# Glucose-6-phosphate 1-dehydrogenase (TGGT1_294200) in Toxoplasma gondii

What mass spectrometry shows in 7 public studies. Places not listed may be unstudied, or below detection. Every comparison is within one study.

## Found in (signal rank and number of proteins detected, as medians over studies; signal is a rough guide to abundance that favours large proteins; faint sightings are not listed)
- cultured cells	rank 140 of 2600 (1 study)
- tachyzoites	rank 520 of 4400 (3 studies, 260 to 600)

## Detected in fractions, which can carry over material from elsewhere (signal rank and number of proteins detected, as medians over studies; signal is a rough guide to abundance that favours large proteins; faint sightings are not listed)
- tachyzoites, vesicle-depleted supernatant	rank 1 of 510 (1 study)
- tachyzoites, secreted proteins	rank 3 of 610 (1 study)
- tachyzoites, exosomes	rank 10 of 320 (1 study)
- tachyzoites, ectosomes	rank 36 of 230 (1 study)
- tachyzoites, cytoskeleton	rank 150 of 980 (1 study)

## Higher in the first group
- Toxoplasma gondii infection vs uninfected, in cultured human cells: quantified only in infected (n=6)
- iron depletion (deferoxamine) vs control, in Toxoplasma gondii GT1 tachyzoites purified from infected human foreskin fibroblast cultures: 1.9x (n=3)